**Homo sapiens LIAT1 – Protein LIAT1 [Q6ZQX7]**

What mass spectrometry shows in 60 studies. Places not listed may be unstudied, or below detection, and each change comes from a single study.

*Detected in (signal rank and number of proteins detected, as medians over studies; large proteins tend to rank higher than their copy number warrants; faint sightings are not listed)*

• Mast97 cells — rank 2200 of 8700 (1 study)
• SNU-423 cells — rank 2400 of 6600 (1 study)
• Hep3B2.1-7 cells — rank 2900 of 6600 (1 study)
• EBC-1 cells — rank 3200 of 7100 (1 study)
• KCNR cells — rank 3500 of 8700 (1 study)
• DAOY cells — rank 3300 of 7000 (1 study)
• cancer cell lines — rank 3400 of 7300 (1 study)
• SNU-C5 cells (Homo sapiens with Escherichia coli) — rank 3900 of 9100 (1 study)
• SNU-C5 cells — rank 3800 of 8000 (1 study)
• dermal fibroblasts — rank 3400 of 6300 (2 studies, 1800 to 5000)
• OV81.2 cells — rank 3700 of 7200 (1 study)
• HAP1 cells — rank 3700 of 7200 (7 studies, 2100 to 5500)
• OV231 cells — rank 3700 of 7200 (1 study)
• MEL202 R625G-DEG cells — rank 4000 of 7900 (1 study)
• renal proximal tubular epithelial cells — rank 3600 of 6400 (1 study)
• Ramos cells — rank 3700 of 6600 (1 study)
• renal proximal tubular epithelial cells (Homo sapiens with BK polyomavirus) — rank 3700 of 6400 (1 study)
• Ishikawa cells — rank 4000 of 6800 (1 study)
• MIA PaCa-2 cells — rank 3500 of 5200 (1 study)
• MCF7 and T47D cells — rank 4200 of 7400 (1 study)
• 22Rv1 cells — rank 4300 of 7300 (1 study)
• HEK293T cells — rank 3900 of 5800 (3 studies, 2700 to 7000)
• iPSC-derived astrocytes (Homo sapiens with JC polyomavirus) — rank 4500 of 7600 (1 study)
• THP-1 cells — rank 4200 of 6500 (2 studies, 3900 to 4500)
• A2780 cells — rank 4700 of 7600 (2 studies, 4300 to 5100)
• PSN1 cells — rank 5100 of 8900 (1 study)
• THP-1 macrophages — rank 4600 of 7100 (1 study)
• colon organoids — rank 4600 of 6800 (1 study)
• SH-SY5Y cells — rank 5300 of 8700 (3 studies, 2400 to 5600)
• MAST109 cells — rank 5300 of 8700 (1 study)
• mesangial cells — rank 4700 of 6800 (1 study)
• RC-K8 cells — rank 5100 of 7800 (1 study)
• ovarian tumor — rank 5500 of 8900 (1 study)
• THP-1 macrophages (Homo sapiens with Vaccinia virus) — rank 4900 of 7200 (1 study)
• SW620 cells — rank 4900 of 7200 (1 study)
• HaCaT cells — rank 5800 of 9000 (2 studies, 5200 to 6400)
• MDA-MB-468 cells — rank 7400 of 11000 (1 study)

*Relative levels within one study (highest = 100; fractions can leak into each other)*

• BT-549 cells 100, MDA-MB-468 cells 90, SUM185PE cells 64, MDA-MB-453 cells 64, down to HCC2157 cells 43
• MOLT-17 cells 100, NALM-16 cells 95, MHH-CALL-4 cells 89, P12-ICHIKAWA cells 86, down to MOLT-13 cells 21

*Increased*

• human A375 melanoma cells; vemurafenib (24 h) vs untreated: 2× (n=3)
• embryoid bodies differentiated from human hi12 iPSCs vs human hi12 induced pluripotent stem cells; embryoid bodies vs iPSCs: 2.1× (n=3)
• human HEK293T cells; miR-34a vs negative control siRNA: 1.5× (n=5)
• human HEK293T cells; abasic-modified miR-34a vs negative control siRNA: 1.4× (n=5)
• human HT-1080 cells; NCGC-6782 (1 µM, 24 h) vs DMSO: 7.4× (n=4)
• human SH-SY5Y neuroblastoma cells; differentiation for 10 days vs undifferentiated, wild type: 1.5× (n=3)

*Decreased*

• laser-microdissected epithelial cells from human fallopian tube lesions and high-grade serous carcinoma; invasive carcinoma vs FOXJ1-negative epithelium: 1.7× (n=6)
• human HEK293T cells; MG132 vs DMSO in complete medium: 1.8× (n=4)
• human HEK293T cells; MLN4924 vs DMSO in complete medium: 2.2× (n=4)
• human HEK293T cells; MG132 vs DMSO in cysteine-free medium: 1.8× (n=4)
• human induced pluripotent stem cells 201B7 vs human dermal fibroblasts HDF1388 in culture; iPSC 201B7 vs parental dermal fibroblasts: 1.6× (n=3)
• human LNCaP cells; compound T (48 h) vs DMSO: 1.7× (n=3)
• human MCF7 breast cancer cells; long-term estrogen-deprived (LTED) vs parental, both serum-starved and unstimulated: 3.8× (n=3)
• human MiaPaCa-2 pancreatic cancer cells; FT709 (10 µM, 24 h) vs DMSO: 1.7× (n=6)
• human MiaPaCa-2 pancreatic cancer cells; WEHI-092 (10 µM, 24 h) vs DMSO: 2.3× (n=5)
• human NCI-H660 cells; compound T (48 h) vs DMSO: 1.5× (n=3)
• human PaTu-8902 pancreatic cancer cells; 5 uM brequinar (24 h) vs DMSO: 1.5× (n=3)
• human PSN1 pancreatic cancer cells; JNJ-64619178 plus indisulam (96 h) vs DMSO: 1.6× (n=8)
• human SKBR3 cells; 10-fold excess cysteine vs complete medium (24 h): 1.5× (n=3)
• human SW1222 colorectal cancer cells; hypoxia vs normoxia, both at pH 6.4: 2.4× (n=3)
• human SW1222 colorectal cancer cells; acidic pH 6.4 vs pH 7.4, both in hypoxia: 3.1× (n=3)
• PMA-differentiated human THP-1 macrophages; MVA infection (12 h) vs mock-infected (12 h): 1.5× (n=2)
• PMA-differentiated human THP-1 macrophages; MVA infection with cytosine arabinoside (12 h) vs mock-infected (12 h): 1.5× (n=2)
• PMA-differentiated human THP-1 macrophages; heat-inactivated MVA (12 h) vs mock-infected (12 h): 1.4× (n=2)

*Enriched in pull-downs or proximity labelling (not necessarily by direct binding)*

• RNA pull-downs from nuclear extract of human cultured cells; AMANZI G RNA pull-down vs sense control RNA pull-down: quantified only in AMANZI G (n=3)
• anti-FLAG pull-downs from doxycycline-induced human Flp-In T-REx 293 stable cell lines; FLAG-SMG5 1-853 pull-down vs FLAG control: quantified only in SMG5 1-853 bait (n=4)
• streptavidin pull-downs from human HEK293T (Flp-In T-REx 293) cells with tetracycline-induced expression of the biotin ligase BirA*, grown with biotin; PSMC2-BirA* pull-down vs BirA* alone: 6× (n=4)
• anti-FLAG pull-downs from human HEK293T cells; FLAG-TTC30A pull-down vs untagged Cas9 control pull-down: 3.7× (n=6)
• anti-FLAG pull-downs from human HEK293T cells; FLAG-TTC30B pull-down vs untagged Cas9 control pull-down: 2.3× (n=6)
• anti-FLAG pull-downs from human HEK293T cells, serum starved for 16 h; FLAG-TTC30A pull-down vs untagged control: 3.7× (n=6)
• anti-FLAG pull-downs from human HEK293T cells, serum starved for 16 h; FLAG-TTC30B pull-down vs untagged control: 2.3× (n=6)
• Strep-Tactin pull-downs from human HEK293T cells; TTC30A wild type pull-down vs control-transfected cells: 2.4× (n=6)

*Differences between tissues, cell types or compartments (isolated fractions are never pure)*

• Homo sapiens CD4+ T cells; nucleus vs cytosol, resting cells: 1.9× lower (n=3)
• Homo sapiens CD4+ T cells; membrane/organelle fraction vs cytosol, resting cells: 1.9× lower (n=3)
• laser-microdissected epithelial cells from human fallopian tube lesions and high-grade serous carcinoma; FOXJ1-positive vs FOXJ1-negative epithelium: 2.1× higher (n=25)

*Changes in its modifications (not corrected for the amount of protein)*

• T439 phosphorylation (Q6ZQX7): human HaCaT cells; 10% serum (10 min) vs untreated: 6× higher (n=4)
• T439 phosphorylation (Q6ZQX7): human ML-1 cells; 10% serum (10 min) vs untreated: 3.9× higher (n=4)